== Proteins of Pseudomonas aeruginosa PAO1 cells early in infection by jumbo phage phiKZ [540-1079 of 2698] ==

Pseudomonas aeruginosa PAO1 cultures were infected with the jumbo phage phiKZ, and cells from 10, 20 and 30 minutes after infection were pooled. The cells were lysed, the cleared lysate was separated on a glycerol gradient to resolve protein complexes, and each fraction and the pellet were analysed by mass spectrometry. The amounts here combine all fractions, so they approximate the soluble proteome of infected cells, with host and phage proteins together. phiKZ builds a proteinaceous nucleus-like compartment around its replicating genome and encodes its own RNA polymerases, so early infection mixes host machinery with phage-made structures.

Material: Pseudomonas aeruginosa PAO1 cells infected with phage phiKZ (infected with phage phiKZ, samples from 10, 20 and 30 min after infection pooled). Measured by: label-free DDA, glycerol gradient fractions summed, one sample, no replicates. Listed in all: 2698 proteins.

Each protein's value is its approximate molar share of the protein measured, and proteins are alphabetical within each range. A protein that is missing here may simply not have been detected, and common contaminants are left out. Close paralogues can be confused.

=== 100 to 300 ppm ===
- alr Alanine racemase, biosynthetic
- amgR DNA-binding dual transcriptional regulator OmpR
- ansB Glutaminase-asparaginase
- arcC Carbamate kinase
- arnB UDP-4-amino-4-deoxy-L-arabinose--oxoglutarate aminotransferase
- aruC Succinylornithine transaminase/acetylornithine aminotransferase
- aruG Arginine N-succinyltransferase subunit beta
- aspP ADP-ribose pyrophosphatase
- astA Arginine N-succinyltransferase subunit alpha
- atpF ATP synthase subunit b
- bfrB Bacterioferritin BfrB
- bkdB Lipoamide acyltransferase component of branched-chain alpha-keto acid dehydrogenase complex
- clpP1 ATP-dependent Clp protease proteolytic subunit 1
- clpX ATP-dependent Clp protease ATP-binding subunit ClpX
- coaC Coenzyme A biosynthesis bifunctional protein CoaBC
- cysD Sulfate adenylyltransferase subunit 2
- dadX Alanine racemase, catabolic
- davD Glutarate-semialdehyde dehydrogenase
- desT DesT
- dhcA 3-oxoadipate CoA-transferase
- fabD Malonyl CoA-acyl carrier protein transacylase
- fabI Enoyl-[acyl-carrier-protein] reductase [NADH] FabI
- fadA 3-ketoacyl-CoA thiolase
- fliA RNA polymerase sigma factor FliA
- ftsA Cell division protein FtsA
- ftsZ Cell division protein FtsZ
- gatB Aspartyl/glutamyl-tRNA(Asn/Gln) amidotransferase subunit B
- gcd Glucose dehydrogenase
- gcvP1 Glycine dehydrogenase (decarboxylating) 1
- gloA Lactoylglutathione lyase
- glpK1 Glycerol kinase 1
- glpK2 Glycerol kinase 2
- gpsA Glycerol-3-phosphate dehydrogenase [NAD(P)+]
- gshA Glutamate--cysteine ligase
- hfq RNA-binding protein Hfq
- hisC1 Histidinol-phosphate aminotransferase 1
- hutU Urocanate hydratase
- ilvI Acetolactate synthase
- kdsA 2-dehydro-3-deoxyphosphooctonate aldolase
- kdsB 3-deoxy-manno-octulosonate cytidylyltransferase
- kynA Tryptophan 2,3-dioxygenase
- L7T0L0 PHIKZ117.3
- L7T4B3 PHIKZ230.1
- lepB Signal peptidase I
- metF Methylenetetrahydrofolate reductase
- mgtA Magnesium-transporting ATPase, P-type 1
- miaB tRNA-2-methylthio-N(6)-dimethylallyladenosine synthase
- mnmA tRNA-specific 2-thiouridylase MnmA
- moaB2 Molybdenum cofactor biosynthesis protein B
- motC MotC
- mutS DNA mismatch repair protein MutS
- nadA Quinolinate synthase
- nadE NH(3)-dependent NAD(+) synthetase
- nadK NAD kinase
- nqrA Na(+)-translocating NADH-quinone reductase subunit A
- PA0277 Peptidase_M48 domain-containing protein
- PA0354 Uncharacterized protein
- PA0399 Cystathionine beta-synthase
- PA0469 PPM-type phosphatase domain-containing protein
- PA0542 DUF1090 domain-containing protein
- PA0659 DUF805 domain-containing protein
- PA0868 RF_PROK_I domain-containing protein
- PA0902 Beta_elim_lyase domain-containing protein
- PA0937 DUF2058 domain-containing protein
- PA0962 Probable dna-binding stress protein
- PA1344 Probable short-chain dehydrogenase
- PA1520 Probable transcriptional regulator
- PA1579 Uncharacterized protein PA1579
- PA1618 Putative esterase PA1618
- PA1769 Putative phosphoenolpyruvate synthase regulatory protein
- PA1828 Probable short-chain dehydrogenase
- PA2069 Probable carbamoyl transferase
- PA2197 PKS_ER domain-containing protein
- PA2378 Probable aldehyde dehydrogenase
- PA2734 Restriction endonuclease subunit S
- PA2823 DUF815 domain-containing protein
- PA3081 DUF1329 domain-containing protein
- PA3659 Probable aminotransferase
- PA3674 Lipoprotein
- PA4426 BON domain-containing protein
- PA4453 Toluene tolerance protein
- PA4495 DUF541 domain-containing protein
- PA4615 Ferredoxin--NADP(+) reductase
- PA4621 Probable oxidoreductase
- PA4715 Probable aminotransferase
- PA4738 UPF0337 protein PA4738
- PA4842 DUF2333 family protein
- PA4872 Oxaloacetate decarboxylase
- PA4991 Probable FAD-dependent oxidoreductase PA4991
- PA5004 Probable glycosyl transferase
- PA5134 Probable carboxyl-terminal protease
- PA5176 Nudix hydrolase domain-containing protein
- PA5217 Probable binding protein component of ABC iron transporter PA5217
- PA5285 Transcriptional regulator SutA RNAP-binding domain-containing protein
- PA5333 DUF4870 domain-containing protein
- PA5335 YicC family protein
- PA5435 Probable transcarboxylase subunit
- PA5445 Probable coenzyme A transferase
- PA5519 HotDog ACOT-type domain-containing protein
- panB2 3-methyl-2-oxobutanoate hydroxymethyltransferase 2
- panC Pantothenate synthetase
- pctC Methyl-accepting chemotaxis protein PctC
- pgi Glucose-6-phosphate isomerase
- pilJ Protein PilJ
- ppk Polyphosphate kinase
- prc Periplasmic tail-specific protease
- prfA Peptide chain release factor 1
- proA Gamma-glutamyl phosphate reductase
- prpB 2-methylisocitrate lyase
- psd Phosphatidylserine decarboxylase proenzyme
- purM Phosphoribosylformylglycinamidine cyclo-ligase
- pyrD Dihydroorotate dehydrogenase (quinone)
- pyrE Orotate phosphoribosyltransferase
- Q8SCL3 PHIKZ299
- Q8SCQ2 PHIKZ260
- Q8SCS2 PHIKZ240
- Q8SCT6 PHIKZ226
- Q8SCU3 PHIKZ219
- Q8SCU4 PHIKZ218
- Q8SCY6 PHIKZ176
- Q8SCZ7 PHIKZ165
- Q8SCZ9 PHIKZ163
- Q8SD16 PHIKZ146
- Q8SD31 PHIKZ131
- Q8SD33 PHIKZ129
- Q8SD52 PHIKZ110
- Q8SD99 PHIKZ063
- Q8SDA4 PHIKZ058
- Q8SDB1 PHIKZ051
- Q8SDC9 PHIKZ033
- Q8SDF8 Dihydrofolate reductase
- queA S-adenosylmethionine:tRNA ribosyltransferase-isomerase
- ribB 3,4-dihydroxy-2-butanone 4-phosphate synthase
- ribF Riboflavin biosynthesis protein
- rimO Ribosomal protein uS12 methylthiotransferase RimO
- rmlB dTDP-glucose 4,6-dehydratase
- rnr Ribonuclease R
- rsmA Ribosomal RNA small subunit methyltransferase A
- serS Serine--tRNA ligase
- speD S-adenosylmethionine decarboxylase proenzyme
- thiG Thiazole synthase
- thiO Glycine oxidase
- trkA Trk system potassium uptake protein TrkA
- trmA tRNA/tmRNA (uracil-C(5))-methyltransferase
- trmJ tRNA (cytidine/uridine-2-O-)-methyltransferase TrmJ
- trpB Tryptophan synthase beta chain
- truB tRNA pseudouridine synthase B
- uvrA UvrABC system protein A
- wbpB UDP-N-acetyl-2-amino-2-deoxy-D-glucuronate oxidase

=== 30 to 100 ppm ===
- acsA2 Acetyl-coenzyme A synthetase 2
- adk Adenylate kinase
- aguB N-carbamoylputrescine amidohydrolase
- algR Positive alginate biosynthesis regulatory protein
- amgK N-acetylmuramate/N-acetylglucosamine kinase
- amiB N-acetylmuramoyl-L-alanine amidase
- amn AMP nucleosidase
- anr Transcriptional activator protein anr
- aotP Arginine/ornithine transport ATP-binding protein AotP
- apeB Probable M18 family aminopeptidase 2
- apt Adenine phosphoribosyltransferase
- argA Amino-acid acetyltransferase
- argB Acetylglutamate kinase
- argC N-acetyl-gamma-glutamyl-phosphate reductase
- arnA Bifunctional polymyxin resistance protein ArnA
- aroB 3-dehydroquinate synthase
- astD N-succinylglutamate 5-semialdehyde dehydrogenase
- astE Succinylglutamate desuccinylase
- atoB Acetyl-CoA acetyltransferase
- atpC ATP synthase epsilon chain
- bamB Outer membrane protein assembly factor BamB
- bauC Malonate-semialdehyde dehydrogenase
- bdhA 3-hydroxybutyrate dehydrogenase
- bioB Biotin synthase
- bkdA1 2-oxoisovalerate dehydrogenase subunit alpha
- braC Leucine-, isoleucine-, valine-, threonine-, and alanine-binding protein
- cafA Cytoplasmic axial filament protein
- cbrB Two-component response regulator CbrB
- ccoN1 Cytochrome-c oxidase
- ccoO1 Cytochrome c oxidase, cbb3-type, CcoO subunit
- clpA ATP-binding protease component ClpA
- clpV1 AAA+ ATPase ClpV1
- cmpX Conserved cytoplasmic membrane protein, CmpX protein
- cobJ Precorrin-3 methylase CobJ
- cobO Corrinoid adenosyltransferase
- codA Cytosine deaminase
- csrA Translational regulator CsrA
- ctpM Methyl-accepting chemotaxis protein CtpM
- cycB Cytochrome c5
- cyoA Cytochrome bo(3) ubiquinol oxidase subunit 2
- cyoB Cytochrome bo(3) ubiquinol oxidase subunit 1
- cysE Serine O-acetyltransferase
- cysG Siroheme synthase
- cysP Thiosulfate-binding protein
- dapE Succinyl-diaminopimelate desuccinylase
- dapF Diaminopimelate epimerase
- darP Dual-action ribosomal maturation protein DarP
- dctA2 C4-dicarboxylate transport protein 2
- dctP C4-dicarboxylate-binding periplasmic protein DctP
- dnaB Replicative DNA helicase
- dnaE DNA polymerase III subunit alpha
- dnaJ Chaperone protein DnaJ
- dsdA Probable D-serine dehydratase
- exoT Exoenzyme T
- fahA Fumarylacetoacetase
- folE1 GTP cyclohydrolase 1 1
- folX Dihydroneopterin triphosphate 2'-epimerase
- ftsE Cell division ATP-binding protein FtsE
- ftsH ATP-dependent zinc metalloprotease FtsH
- ftsX Cell division protein FtsX
- fusB Elongation factor G 2
- gcvT Aminomethyltransferase
- glk Glucokinase
- glpR Glycerol-3-phosphate regulon repressor
- gltB Glutamate synthase large chain
- gltP Probable proton/glutamate-aspartate symporter
- gmd GDP-mannose 4,6-dehydratase
- gmhA Phosphoheptose isomerase
- gmk Guanylate kinase
- gntR HTH-type transcriptional regulator GntR
- greA Transcription elongation factor GreA
- grpE Protein GrpE
- hemC Porphobilinogen deaminase
- hemE Uroporphyrinogen decarboxylase
- hemF Oxygen-dependent coproporphyrinogen-III oxidase
- hemN Oxygen-independent coproporphyrinogen III oxidase
- hexR HTH-type transcriptional regulator HexR
- hflX GTPase HflX
- hisI Phosphoribosyl-AMP cyclohydrolase
- hisZ ATP phosphoribosyltransferase regulatory subunit
- hitA Ferric iron-binding periplasmic protein HitA
- hpd 4-hydroxyphenylpyruvate dioxygenase
- hslO 33 kDa chaperonin
- htpX Protease HtpX
- hutC Histidine utilization repressor
- iscR IscR
- ispH 4-hydroxy-3-methylbut-2-enyl diphosphate reductase
- kynU Kynureninase
- L7SZ14 PHIKZ107.1
- L7SZ35 PHIKZ246.1
- L7SZ42 PHIKZ260.1
- L7T0J3 PHIKZ031.1
- leuB 3-isopropylmalate dehydrogenase
- lexA LexA repressor
- ligA DNA ligase
- liuA Putative isovaleryl-CoA dehydrogenase
- liuC Putative 3-methylglutaconyl-CoA hydratase
- lldD L-lactate dehydrogenase
- lnt Apolipoprotein N-acyltransferase
- lolA Outer-membrane lipoprotein carrier protein
- lptF Lipotoxon F, LptF
- lrp Leucine-responsive regulatory protein
- maeA NAD-dependent malic enzyme
- maiA Maleylacetoacetate isomerase
- map Methionine aminopeptidase
- mdcA Malonate decarboxylase alpha subunit
- metH Methionine synthase
- metXS Homoserine O-succinyltransferase
- metY Homocysteine synthase
- mexB Multidrug resistance protein MexB
- mfd Transcription-repair-coupling factor
- minE Cell division topological specificity factor
- mliC Membrane-bound lysozyme inhibitor of C-type lysozyme
- mnmE tRNA modification GTPase MnmE
- mtnD Acireductone dioxygenase
- mucD Periplasmic serine endoprotease DegP-like
- murB UDP-N-acetylenolpyruvoylglucosamine reductase
- murE UDP-N-acetylmuramoyl-L-alanyl-D-glutamate--2,6-diaminopimelate ligase
- murF UDP-N-acetylmuramoyl-tripeptide--D-alanyl-D-alanine ligase
- murG UDP-N-acetylglucosamine--N-acetylmuramyl-(pentapeptide) pyrophosphoryl-undecaprenol N-acetylglucosamine transferase
- nadB L-aspartate oxidase
- nalD NalD
- nirS Nitrite reductase
- nnrD Bifunctional NAD(P)H-hydrate repair enzyme
- nqrB Na(+)-translocating NADH-quinone reductase subunit B
- nqrC Na(+)-translocating NADH-quinone reductase subunit C
- nqrF Na(+)-translocating NADH-quinone reductase subunit F
- nrdJa Vitamin B12-dependent ribonucleotide reductase
- nrdR Transcriptional repressor NrdR
- nuoA2 NADH-quinone oxidoreductase subunit A 2
- nuoI NADH-quinone oxidoreductase subunit I
- nuoM NADH-quinone oxidoreductase subunit M
- ohr Organic hydroperoxide resistance protein
- opr86 Outer membrane protein assembly factor BamA
- oprD Porin D
- oprE Anaerobically-induced outer membrane porin OprE
- oprM Outer membrane protein OprM
- osmC Osmotically inducible protein OsmC
- PA0102 Carbonic anhydrase
- PA0128 Protein YjdM
- PA0169 GGDEF domain-containing protein
- PA0388 DUF4426 domain-containing protein
- PA0392 Uncharacterized protein PA0392
- PA0421 Amino_oxidase domain-containing protein
- PA0429 Nucleotide-diphospho-sugar transferase
- PA0459 Probable ClpA/B protease ATP binding subunit
- PA0487 Probable molybdenum transport regulator
- PA0508 Probable acyl-CoA dehydrogenase
- PA0534 DAO domain-containing protein
- PA0537 LemA family protein
- PA0794 Aconitate hydratase
- PA0833 OmpA-like domain-containing protein
- PA0848 Alkyl hydroperoxide reductase C
- PA0938 Chain-length determining protein
- PA0947 Bac_DnaA domain-containing protein
- PA0968 4HBT domain-containing protein
- PA1011 Outer membrane protein assembly factor BamC
- PA1116 S1 motif domain-containing protein
- PA1140 Cupin type-2 domain-containing protein
- PA1164 ThiF domain-containing protein
- PA1293 Str_synth domain-containing protein
- PA1304 Probable oligopeptidase
- PA1357 tRNA_edit domain-containing protein
- PA1372 DNA helicase
- PA1458 Histidine kinase
- PA1641 Lipoprotein
- PA1677 Isochorismatase domain-containing protein
- PA1748 Probable enoyl-CoA hydratase/isomerase
- PA1767 Inactive transglutaminase fused to 7 transmembrane helices
- PA1789 Usp domain-containing protein
- PA1810 Probable binding protein component of ABC transporter
- PA1821 Probable enoyl-CoA hydratase/isomerase
- PA1840 DUF1883 domain-containing protein
- PA1842 DUF469 domain-containing protein
- PA1964 Probable ATP-binding component of ABC transporter
- PA2252 Probable AGCS sodium/alanine/glycine symporter
- PA2265 Gluconate dehydrogenase
- PA2317 Probable oxidoreductase
- PA2323 Probable glyceraldehyde-3-phosphate dehydrogenase
- PA2491 Probable oxidoreductase
- PA2530 PmbA_TldD_C domain-containing protein
- PA2553 Probable acyl-CoA thiolase
- PA2575 Nitroreductase domain-containing protein
- PA2592 Putrescine/agmatine-binding protein
- PA2667 MvaT DNA-binding domain-containing protein
- PA2707 AAA domain-containing protein
- PA2732 Type I site-specific deoxyribonuclease
- PA2760 Probable outer membrane protein
- PA2812 Probable ATP-binding component of ABC transporter
- PA2831 Peptidase M14 domain-containing protein
- PA2843 Phospho-2-dehydro-3-deoxyheptonate aldolase
- PA2871 Acyl-CoA thioesterase II
- PA2973 Probable peptidase
- PA2983 Probable tolQ-type transport protein
- PA3080 PSII_BNR domain-containing protein
- PA3123 RidA family protein
- PA3173 Probable short-chain dehydrogenase
- PA3256 Probable oxidoreductase
- PA3302 MaoC-like domain-containing protein
- PA3313 PBPb domain-containing protein
- PA3427 Probable short-chain dehydrogenase
- PA3466 Probable ATP-dependent RNA helicase
- PA3481 Iron-sulfur cluster carrier protein
- PA3567 Zinc-type alcohol dehydrogenase-like protein
- PA3611 Secreted protein
- PA3615 AMP nucleosidase
- PA3691 DUF4398 domain-containing protein
- PA3729 Flotillin family protein
- PA3741 HotDog ACOT-type domain-containing protein
- PA3801 Ancillary SecYEG translocon subunit
- PA3804 HTH cro/C1-type domain-containing protein
- PA3849 Nucleoid-associated protein PA3849
- PA3965 Probable transcriptional regulator
- PA3979 DUF1820 family protein
- PA3981 PhoH domain-containing protein
- PA3983 Magnesium and cobalt efflux protein CorC
- PA4010 Putative 3-methyladenine DNA glycosylase
- PA4022 Probable aldehyde dehydrogenase
- PA4026 Probable acetyltransferase
- PA4029 VTT domain-containing protein
- PA4068 Probable epimerase
- PA4078 Probable nonribosomal peptide synthetase
- PA4115 AMP nucleosidase
- PA4180 Probable acetolactate synthase large subunit
- PA4199 Probable acyl-CoA dehydrogenase
- PA4292 Phosphate transporter
- PA4340 YceI domain-containing protein
- PA4387 Membrane protein FxsA
- PA4394 Small-conductance mechanosensitive channel
- PA4430 Cytochrome b
- PA4434 Probable oxidoreductase
- PA4463 Ribosome hibernation promoting factor
- PA4465 Nucleotide-binding protein PA4465
- PA4488 DUF2300 domain-containing protein
- PA4491 DUF2138 domain-containing protein
- PA4543 Purine nucleoside phosphorylase PA4543
- PA4564 CreA protein
- PA4618 XdhC family protein
- PA4636 PlsC domain-containing protein
- PA4676 Carbonic anhydrase
- PA4684 Uncharacterized protein
- PA4772 Probable ferredoxin
- PA4907 Probable short-chain dehydrogenase
- PA4916 Nudix hydrolase domain-containing protein
- PA4961 Histidine kinase
- PA4998 Toluene tolerance protein
- PA5001 Spore protein YkvP/CgeB glycosyl transferase-like domain-containing protein
- PA5037 SPOR domain-containing protein
- PA5061 Poly(3-hydroxyalkanoate) granule-associated protein PhaI
- PA5146 AsmA domain-containing protein
- PA5202 4HBT domain-containing protein
- PA5245 Glyoxalase
- PA5252 Probable ATP-binding component of ABC transporter
- PA5257 HemY_N domain-containing protein
- PA5279 DUF484 family protein
- PA5301 Probable transcriptional regulator
- PA5313 Probable pyridoxal-dependent aminotransferase
- PA5339 RidA family protein
- PA5343 Epimerase domain-containing protein
- PA5371 HotDog ACOT-type domain-containing protein
- PA5422 Putative glucose-6-phosphate 1-epimerase
- PA5436 Biotin carboxylase
- PA5521 Probable short-chain dehydrogenase
- PA5530 Probable MFS dicarboxylate transporter
- pagL Lipid A deacylase PagL
- parE DNA topoisomerase 4 subunit B
- pctB Methyl-accepting chemotaxis protein PctB
- pdxB Erythronate-4-phosphate dehydrogenase
- pheS Phenylalanine--tRNA ligase alpha subunit
- phhC Aromatic-amino-acid aminotransferase
- pilB Type IV pilus assembly ATPase PilB
- pilF Type IV pilus assembly protein PilF
- pilM Type IV pilus inner membrane component PilM
- pilQ Fimbrial assembly protein PilQ
- pncB2 Nicotinate phosphoribosyltransferase 2
- poxB Pyruvate dehydrogenase (Cytochrome)
- ppa Inorganic pyrophosphatase
- ppnP Pyrimidine/purine nucleoside phosphorylase
- ppx Exopolyphosphatase
- pqsC 2-heptyl-4(1H)-quinolone synthase subunit PqsC
- prmB Ribosomal protein uL3 glutamine methyltransferase
- prpD 2-methylcitrate dehydratase
- prtR HTH-type transcriptional regulator PrtR
- pslB Mannose-1-phosphate guanylyltransferase
- putP Sodium/proline symporter
- pyrC' Dihydroorotase-like protein
- pyrF Orotidine 5'-phosphate decarboxylase
- Q8SCK8 PHIKZ304
- Q8SCL4 PHIKZ298
- Q8SCL7 PHIKZ295
- Q8SCL9 PHIKZ293
- Q8SCM1 PHIKZ291
- Q8SCM6 PHIKZ286
- Q8SCM9 PHIKZ283
- Q8SCN5 PHIKZ277
- Q8SCP9 PHIKZ263
- Q8SCQ3 PHIKZ259
- Q8SCQ8 PHIKZ254
- Q8SCR1 PHIKZ251
- Q8SCR2 PHIKZ250
- Q8SCR3 PHIKZ249
- Q8SCR5 PHIKZ247
- Q8SCR6 PHIKZ246
- Q8SCR7 PHIKZ245
- Q8SCS0 PHIKZ242
- Q8SCS1 PHIKZ241
- Q8SCS6 PHIKZ236
- Q8SCT5 PHIKZ227
- Q8SCT7 PHIKZ225
- Q8SCU7 PHIKZ215
- Q8SCV1 PHIKZ211
- Q8SCV7 PHIKZ205
- Q8SCV9 PHIKZ203
- Q8SCW1 PHIKZ201
- Q8SCW5 PHIKZ197
- Q8SCX1 PHIKZ191
- Q8SCX5 PHIKZ187
- Q8SCX8 PHIKZ184
- Q8SCY7 Capsid maturation protease
- Q8SCZ1 PHIKZ171
- Q8SCZ8 PHIKZ164
- Q8SD09 PHIKZ153
- Q8SD13 PHIKZ149
- Q8SD14 PHIKZ148
- Q8SD19 PHIKZ143
- Q8SD28 PHIKZ134
- Q8SD29 PHIKZ133
- Q8SD32 PHIKZ130
- Q8SD34 PHIKZ128
- Q8SD35 PHIKZ127
- Q8SD53 PHIKZ109
- Q8SD54 PHIKZ108
- Q8SD57 PHIKZ105
- Q8SD59 PHIKZ103
- Q8SD61 PHIKZ101
- Q8SD66 PHIKZ096
- Q8SD75 PHIKZ087
- Q8SD77 PHIKZ085
- Q8SD78 PHIKZ084
- Q8SD79 PHIKZ083
- Q8SD87 PHIKZ075
- Q8SDA5 PHIKZ057
- Q8SDB9 PHIKZ043
- Q8SDC2 PHIKZ040
- Q8SDD9 PHIKZ023
- Q8SDE2 PHIKZ020
- Q8SDE5 PHIKZ017
- qor Quinone oxidoreductase
- rep ATP-dependent DNA helicase Rep
- ribC Riboflavin synthase alpha chain
- rimM Ribosome maturation factor RimM
- rimP Ribosome maturation factor RimP
- rlmL Ribosomal RNA large subunit methyltransferase K/L
- rlmN Dual-specificity RNA methyltransferase RlmN
- rluA Pseudouridine synthase RluA
- rluC Ribosomal large subunit pseudouridine synthase C
- rnc Ribonuclease 3
- rnpA Ribonuclease P protein component
- rpoN RNA polymerase sigma-54 factor
- rsmH Ribosomal RNA small subunit methyltransferase H
- sdhB Succinate dehydrogenase (B subunit)
- secG Protein-export membrane protein SecG
- selU tRNA 2-selenouridine synthase
- slyD Peptidyl-prolyl cis-trans isomerase
- spoOJ Probable chromosome-partitioning protein ParB
- spoT Guanosine-3,5-bis(diphosphate) 3-diphosphatase
- spuD Putrescine-binding periplasmic protein SpuD
- sspA Stringent starvation protein A
- surA Chaperone SurA
- tgt Queuine tRNA-ribosyltransferase
- thyA Thymidylate synthase
- tolA Tol-Pal system protein TolA
- tpiA Triosephosphate isomerase
- tpx Thiol peroxidase
- trhO tRNA uridine(34) hydroxylase
- trpA Tryptophan synthase alpha chain
- trpC Indole-3-glycerol phosphate synthase
- trpD Anthranilate phosphoribosyltransferase
- truA tRNA pseudouridine synthase A
- trxA Thioredoxin
- tsi7 Immune protein Tsi7
- ubiD 3-octaprenyl-4-hydroxybenzoate carboxy-lyase
- ubiE Ubiquinone/menaquinone biosynthesis C-methyltransferase UbiE
- uup ATP-binding protein Uup
- uvrD DNA helicase
- vgrG1a Type VI secretion system spike protein VgrG1a
- waaG UDP-glucose:(Heptosyl) LPS alpha 1,3-glucosyltransferase WaaG
- wbpG LPS biosynthesis protein WbpG
- yajC Sec translocon accessory complex subunit YajC
- zapE Cell division protein ZapE
- zipA Cell division protein ZipA